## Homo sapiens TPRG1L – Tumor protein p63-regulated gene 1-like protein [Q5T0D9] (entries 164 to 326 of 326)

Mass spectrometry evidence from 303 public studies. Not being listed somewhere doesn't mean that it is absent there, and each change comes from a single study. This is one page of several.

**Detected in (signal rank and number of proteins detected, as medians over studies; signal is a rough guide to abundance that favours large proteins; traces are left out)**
liver sinusoidal endothelial cells  #4300 of 6800 (1 study)
MCF7 cells  #4500 of 7600 (6 studies, 3400 to 6200)
lung  #5100 of 9800 (2 studies, 4400 to 5900)
Calu-3 cells (Homo sapiens with Severe acute respiratory syndrome coronavirus 2)  #4500 of 7400 (1 study)
A549-ACE2 cells  #3900 of 5700 (1 study)
A375 cells  #4700 of 8000 (2 studies, 4300 to 5100)
HEK293 cells  #4600 of 7800 (6 studies, 790 to 5700)
HFFF-TERT fibroblasts (Homo sapiens with Human betaherpesvirus 5)  #4100 of 6200 (1 study)
DKFZ-BT66 cells  #4000 of 5700 (1 study)
fibroblasts (Homo sapiens with Human betaherpesvirus 5)  #4400 of 6900 (1 study)
cultured cancer cells  #4800 of 8300 (1 study)
LPS141 cells  #4800 of 8200 (1 study)
pancreatic tumor  #4800 of 8200 (2 studies, 3700 to 5900)
SW480 cells  #4800 of 8000 (2 studies, 4300 to 5200)
BJ-5ta cells  #4300 of 6400 (1 study)
induced pluripotent stem cells  #4700 of 7800 (6 studies, 2800 to 5100)
HMC3 cells  #4800 of 8200 (1 study)
pancreatic cancer cells  #4200 of 6300 (1 study)
Huh7 cells  #4800 of 7900 (6 studies, 3800 to 5800)
HT-1080 cells  #4300 of 6400 (2 studies, 2700 to 5900)
A431 cells  #4800 of 8000 (2 studies, 4700 to 4900)
induced neurons  #5100 of 8700 (2 studies, 3700 to 6500)
pericytes (Homo sapiens with Human immunodeficiency virus 1 with Severe acute respiratory syndrome coronavirus 2)  #4400 of 6500 (1 study)
OV231 cells  #4700 of 7200 (1 study)
pericytes (Homo sapiens with Severe acute respiratory syndrome coronavirus 2)  #4500 of 6500 (1 study)
articular chondrocytes  #4700 of 7200 (1 study)
Huh7 cells (Homo sapiens with MERS coronavirus)  #4600 of 6900 (1 study)
U-87 MG cells  #4800 of 7400 (1 study)
AML cells  #4500 of 6600 (1 study)
A549 cells  #4700 of 7000 (4 studies, 3100 to 5300)
embryonic stem cells  #4700 of 7200 (3 studies, 2000 to 6000)
MIA PaCa-2 cells  #4900 of 7700 (2 studies, 4100 to 5800)
iPSC-derived cardiomyocytes  #5200 of 8600 (2 studies, 4200 to 6200)
LNCaP AI cells  #4600 of 6700 (1 study)
MFM223 and MDA-MB-231 cells  #4700 of 6900 (1 study)
KYSE-270 cells  #5200 of 8300 (1 study)
thoracic aorta  #4700 of 6800 (1 study)
SU.86.86 cells  #5100 of 7900 (1 study)
U2OS cells  #5100 of 8000 (3 studies, 4100 to 7000)
exocrine pancreas  #4700 of 6700 (1 study)
BT-474 cells  #5100 of 7700 (2 studies, 3800 to 6300)
lentoid bodies  #5400 of 8700 (1 study)
kidney tubular epithelial cells  #5600 of 9200 (1 study)
PSN1 cells  #5500 of 8900 (1 study)
SK-MEL-147 cells  #5200 of 8000 (1 study)
SH-SY5Y cells  #5700 of 9400 (3 studies, 4000 to 6200)
gastric cancer cell lines  #5200 of 7500 (1 study)
TT cells  #5400 of 8100 (1 study)
colorectal tumor  #6200 of 10000 (1 study)
NCI-H929 cells  #5900 of 8500 (1 study)
A549 cells (Homo sapiens with Influenza A virus)  #5900 of 8600 (1 study)
COR-L24 cells  #5900 of 8500 (1 study)
prostate cancer cells  #6300 of 9600 (1 study)
Merkel cell carcinoma xenograft tumor (Homo sapiens with Mus musculus)  #6800 of 11000 (1 study)
LS180 cells  #6900 of 11000 (1 study)
D283 Med cells  #6700 of 9600 (1 study)

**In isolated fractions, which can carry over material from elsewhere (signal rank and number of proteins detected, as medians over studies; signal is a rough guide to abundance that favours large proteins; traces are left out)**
SUM159PT cells, lipid droplets  #170 of 620 (1 study)
THP-1 macrophages, lipid droplets  #360 of 1600 (1 study)
angular gyrus, Sarkosyl-soluble fraction  #670 of 4000 (1 study)
IMR-90 cells, insoluble fraction  #1300 of 7300 (1 study)
cerebral cortex, synaptoneurosomes  #1200 of 5400 (1 study)
foreskin fibroblasts, cytoplasm  #1700 of 5900 (1 study)
A549 cells, late endosomes (Homo sapiens with Influenza A virus)  #1800 of 7200 (1 study)

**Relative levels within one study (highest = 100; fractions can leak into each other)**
BT-549 cells 100, HCC70 cells 57, HCC1954 cells 47, HCC1937 cells 43, down to SK-BR-3 cells 36
SUM185PE cells 100, HCC2157 cells 98, BT-549 cells 89, MDA-MB-231 cells 65, down to HCC1599 cells 41
G-361 cells 100, SK-MEL-1 cells 61, SK-MEL-3 cells 60, RPMI-7951 cells 41, down to SH-4 cells 27
COG-LL-355h cells 100, COG-LL-317 cells 89, MN-60 cells 87, COG-LL-402h cells 80, down to RCH-ACV cells 40
HUVEC 100, iPSC-derived endothelial cells 83, induced pluripotent stem cells 27
HuH-6 cells 100, PLC/PRF/5 cells 23, SNU-387 cells 22, HuH-1 cells 17, down to Hep3B cells 7
MCF7 cells 100, NCI-H1975 cells 89, BLM cells 87, SK-MEL-2 cells 82, down to K562 cells 18
Huh-6 cells 100, PLC/PRF/5 cells 23, SNU-387 cells 22, HuH-1 cells 17, down to Hep3B cells 7
MOLM-16 cells 100, K562 cells 38, NOMO-1 cells 27

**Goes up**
6 Gy irradiation (48 h) vs untreated, in PBRM1 knockout cells, in human 1BR3-hTERT immortalized fibroblasts: 1.4× (n=2)
NS1 G184R vs NS1 G184 virus (F103/M106 background), in human A549 cells: quantified only in FM G184R (n=6)
NS1 G184R vs NS1 G184 virus (dsRNA-binding mutant, F103/M106 background), in human A549 cells: quantified only in dsRBD mutant FM G184R (n=6)
1% O2 vs 20% O2 for 7 days, in primary human coronary artery endothelial cells cultured for 7 days: 4× (n=5)
rosiglitazone vs solvent control, in adipocytes differentiated in culture from stromal vascular fraction cells of human subcutaneous adipose tissue: 1.7× (n=7)
orthochromatic stage vs polychromatophilic stage, in FACS-sorted erythroid cells from in vitro differentiation of human CD34+ hematopoietic stem and progenitor cells: 1.8× (n=4)
chloroquine vs untreated, both DDI2 knockout, in human Hap1 cells: 2.2× (n=2)
gefitinib-resistant HCC827/GR vs parental HCC827, in human HCC827 lung adenocarcinoma cells: 1.7× (n=3)
chronic heat stress 39 °C for 1 day vs 37 °C, wild type, in human HEK293T cells: 2.3× (n=3)
chronic heat stress 39 °C for 4 days vs 37 °C, wild type, in human HEK293T cells: 2.2× (n=3)
chronic heat stress 39 °C for 4 days vs 37 °C, Hsp90α knockout, in human HEK293T cells: 2× (n=3)
Torin2 (24 h) vs DMSO, in human HMC3 microglial cells: 1.6× (n=3)
CD44 siRNA knockdown vs control, in human Hs578T breast cancer cells: 1.4× (n=3)
elesclomol with CuCl2 vs vehicle (DMSO), in human HT-1080 fibrosarcoma cells: 1.4× (n=3)
25 µM mitragynine (24 h) vs DMSO vehicle, in human HT-29 colorectal adenocarcinoma cells: 1.8× (n=5)
50 µM mitragynine (24 h) vs DMSO vehicle, in human HT-29 colorectal adenocarcinoma cells: 3× (n=5)
10 mM FAC vs untreated, in human Huh7 hepatoma cells: 1.8× (n=4)
10 mM FAC with copper vs untreated, in human Huh7 hepatoma cells: 1.5× (n=4)
day 7 vs day 0 of differentiation, in human imBMEP-A immortalized bone marrow erythroid progenitor cells: 3.2× (n=8)
induced hepatocytes vs iPSCs, both control, in induced hepatocytes differentiated from human iPSCs in culture vs human induced pluripotent stem cells: 2.4× (n=5)
ATG12 knockout vs wild type, in human H9 embryonic stem cell-derived induced neurons at day 20 of differentiation: 1.5× (n=4)
day 7 of neuronal induction vs undifferentiated iPSCs, in human iPSC-derived cells carrying doxycycline-inducible NGN2, cultured feeder-free: 1.6× (n=3)
day 14 of neuronal induction vs undifferentiated iPSCs, in human iPSC-derived cells carrying doxycycline-inducible NGN2, cultured feeder-free: 1.9× (n=3)
iPSC-derived endothelial cells (day 21) vs undifferentiated iPSCs, in human iPSC-derived endothelial cells vs human induced pluripotent stem cells: 3.1× (n=3)
day 7 of neuronal differentiation vs undifferentiated iPSCs, in human KOLF2.1J iPSCs differentiated into neurons in culture: 2.5× (n=5)
day 14 of neuronal differentiation vs undifferentiated iPSCs, in human KOLF2.1J iPSCs differentiated into neurons in culture: 3.4× (n=5)
day 21 of neuronal differentiation vs undifferentiated iPSCs, in human KOLF2.1J iPSCs differentiated into neurons in culture: 2.6× (n=5)
day 28 of neuronal differentiation vs undifferentiated iPSCs, in human KOLF2.1J iPSCs differentiated into neurons in culture: 2.6× (n=5)
day 5 vs day 0 of doxycycline-induced NGN3 differentiation, in human NGN3-inducible iPSC-derived neurons (NGN3m line) differentiated in culture: quantified only in Day 5 (n=3)
day 11 of differentiation vs day 0 iPSCs, in human Ff-I01 iPSCs differentiated into hepatocyte-like cells in 2D culture: 1.7× (n=3)
day 13 of differentiation vs day 0 iPSCs, in human Ff-I01 iPSCs differentiated into hepatocyte-like cells in 2D culture: 2.3× (n=3)
day 17 of differentiation vs day 0 iPSCs, in human Ff-I01 iPSCs differentiated into hepatocyte-like cells in 2D culture: 1.7× (n=2)
day 21 of differentiation vs day 0 iPSCs, in human Ff-I01 iPSCs differentiated into hepatocyte-like cells in 2D culture: 3× (n=3)
CDS2 knockout vs control sgRNA, in human K562 leukemia cells: 2.1× (n=4)
ATP6V1E1 knockdown vs non-targeting control, in lysosomes isolated by Lyso-IP from human K562 CRISPRi cells (total lysosomal extract): 1.8× (n=3)
differentiation day 3 (72 h) vs proliferating myoblasts (day -1), in immortalized human KM155C25 skeletal muscle satellite cells: 1.4× (n=3)
differentiation day 4 (96 h) vs proliferating myoblasts (day -1), in immortalized human KM155C25 skeletal muscle satellite cells: 1.6× (n=3)
hepatocellular carcinoma tumor vs adjacent non-tumor tissue, in liver tissue from patients with hepatocellular carcinoma: 1.8× (n=124)
MALAT1 knockdown vs negative control, in human LM3 hepatocellular carcinoma cells: quantified only in MALAT1 knockdown (n=3)
long-term estrogen-deprived (LTED) vs parental, both serum-starved and unstimulated, in human MCF7 breast cancer cells: 1.6× (n=3)
long-term estrogen-deprived (LTED) cells in their own estrogen-free medium vs parental cells in normal medium, in human MCF7 breast cancer cells: 1.5× (n=3)
palbociclib (7 days) vs DMSO, in serum-containing medium, in human MDA-MB-231 breast cancer cells: 1.9× (n=2)
palbociclib (7 days) vs DMSO, serum-free medium for the last 24 h, in human MDA-MB-231 breast cancer cells: 1.5× (n=3)
CD44 siRNA knockdown vs control, in human MDA-MB-468 breast cancer cells: 1.4× (n=3)
doxycycline-induced CTTN knockdown vs uninduced, in Mel-167 circulating melanoma tumor cell line with doxycycline-inducible CTTN shRNA: 2.3× (n=3)
100 nM crenolanib vs DMSO control, in human MOLM-14 acute myeloid leukemia cells: 1.5× (n=3)
crenolanib plus HPI-1 combination vs DMSO control, in human MOLM-14 acute myeloid leukemia cells: 1.4× (n=3)
EZH2 inhibitor vs DMSO, in human OCI-Ly18 diffuse large B cell lymphoma cells: 1.8× (n=4)
DOT1L inhibitor plus EZH2 inhibitor vs DMSO, in human OCI-Ly18 diffuse large B cell lymphoma cells: 2× (n=4)
ATG9A knockout vs sgGAL4 control, in human OVCAR-8 ovarian cancer cells: 1.6× (n=3)
JWJ-01-306 (5 days) vs DMSO, in human pancreatic ductal adenocarcinoma cells: 1.7× (n=3)
day 59 duct-like organoids vs day 13 pancreatic progenitors, in pancreatic cells differentiated in vitro from human embryonic stem cell line HUES8: 1.4× (n=3)
PC3 prostate cancer cells vs benign RWPE-1 cells, both in MEM, in human PC3 prostate cancer cells vs human RWPE-1 benign prostate epithelial cells: 2.3× (n=3)
differentiated vs undifferentiated, wild type, in human SH-SY5Y neuroblastoma cells: quantified only in Diff WT (n=3)
differentiation for 10 days vs undifferentiated, wild type, in human SH-SY5Y neuroblastoma cells: 1.8× (n=3)
MZ1-resistant vs parental, in human SUM159 breast cancer cells: 1.6× (n=4)
PMA-differentiated M0 macrophages vs undifferentiated THP-1 monocytes, in PMA-differentiated human THP-1 macrophages vs human THP-1 cells: 4.3× (n=3)
2% DMSO vs N2B27 medium without DMSO, in human naive pluripotent stem cells differentiated in 2D culture toward trophectoderm: 1.9×
1 mM glyoxal (48 h) vs untreated, in primary human umbilical vein endothelial cells (HUVEC): 1.9× (n=4)
1 mM glyoxal (48 h) vs untreated, in primary human umbilical vein endothelial cells (HUVEC) cultured in vitro: 1.8× (n=4)
1 nM R1881 for 28 h vs DMSO, in human VCaP prostate cancer cells after 2 days in hormone-deprived medium: 1.9× (n=3)

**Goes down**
22Rv1 prostate cancer cells vs benign RWPE-1 cells, both in MEM, in human 22Rv1 prostate cancer cells vs human RWPE-1 benign prostate epithelial cells: 1.8× (n=3)
osteogenic induction for 14 days vs growth medium (day 0), control shRNA cells, in human ASC/TERT1 adipose-derived mesenchymal stem cells carrying a control shRNA vector: 1.6× (n=3)
3D culture vs 2D culture, in human C3A hepatocellular carcinoma cells: 2.8× (n=3)
p62 knockdown vs control shRNA, in cultured human cancer cells carrying mutant p53 R273H: 1.5× (n=2)
FLAG-UPF3A overexpression vs wild type, in human HEK293 cells: quantified only in wild type (n=4)
DMAC1 knockout vs wild type, in human HEK293T cells: quantified only in wild type (n=3)
HNF4A DNA-binding domain deletion vs wild type, at day 9, in hepatic progenitor cells (day 9 of differentiation) derived from human embryonic stem cells: 1.5× (n=4)
monkeypox virus infection (24 h) vs mock infection (24 h), in human HFF-1 foreskin fibroblast cells: quantified only in mock 24 h (n=5)
day 1 vs day 0 of neuronal differentiation, in H9 human embryonic stem cells differentiating into induced neurons by NGN2 induction: 1.5× (n=2)
day 2 vs day 0 of neuronal differentiation, in H9 human embryonic stem cells differentiating into induced neurons by NGN2 induction: 1.4× (n=2)
day 4 vs day 0 of neuronal differentiation, in H9 human embryonic stem cells differentiating into induced neurons by NGN2 induction: 1.4× (n=2)
iPSC 201B7 vs parental dermal fibroblasts, in human induced pluripotent stem cells 201B7 vs human dermal fibroblasts HDF1388 in culture: 3.5× (n=3)
passage 0 vs day 17 of differentiation, in human induced pluripotent stem cells differentiated into keratinocytes in culture: 1.6× (n=5)
day 7 of differentiation vs day 0 iPSCs, in human Ff-I01 iPSCs differentiated into hepatocyte-like cells in 2D culture: 1.4× (n=3)
compound T (48 h) vs DMSO, in human LNCaP cells: 2.8× (n=3)
radioresistant vs parental (radiosensitive), in human MDA-MB-231 triple-negative breast cancer cells: 2.2× (n=3)
day 10 vs day 1 of differentiation, without IGF1, in primary human myotubes differentiated in culture from skeletal muscle myoblasts in serum-free medium: 1.5× (n=4)
day 10 vs day 1 of differentiation, with IGF1, in primary human myotubes differentiated in culture from skeletal muscle myoblasts in serum-free medium: 2× (n=4)
4 days vs 0 min of differentiation, in human pluripotent stem cells differentiating into cerebral organoids: 1.5× (n=4)
8 days vs 0 min of differentiation, in human pluripotent stem cells differentiating into cerebral organoids: 1.7× (n=4)

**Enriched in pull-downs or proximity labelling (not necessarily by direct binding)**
p62 pull-down vs IgG control, untreated cells, in anti-p62 immunoprecipitates from human A549 cells vs IgG control immunoprecipitates from human A549 cells: quantified only in p62 IP untreated (n=4)

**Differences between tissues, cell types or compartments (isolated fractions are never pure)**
late vs early endosomes, infected without amphotericin B, in Homo sapiens A549 cells: 1.5× higher (n=3)
membrane/organelle fraction vs cytosol, resting cells, in Homo sapiens CD4+ T cells: 2.5× higher (n=3)
nuclear vs cytoplasmic fraction, mock-infected, in Homo sapiens foreskin fibroblasts: 3.1× lower (n=3)
hepatic stellate cells vs hepatocytes, in Homo sapiens: 4.5× higher (n=3)
HepG2 cells vs PH5CH hepatocytes, in Homo sapiens: 1.6× higher (n=3)
HUVECs vs iPSCs, in Homo sapiens: 3.6× higher (n=3)
white matter vs cortex in control brain, in laser-microdissected formalin-fixed post-mortem human brain tissue: 11× lower (n=3)

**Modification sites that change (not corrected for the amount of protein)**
K221 ubiquitylation (GlyGly on lysine) (Q5T0D9): atrial fibrillation vs sinus rhythm, in left atrial appendage tissue of patients undergoing cardiac valve surgery: 1.5× higher (n=3)
T40 phosphorylation (Q5T0D9): DYRK1B-SFB overexpression (doxycycline, 36 h) vs DYRK1B control line, in human RPE1 epithelial cells: 3.9× higher (n=2)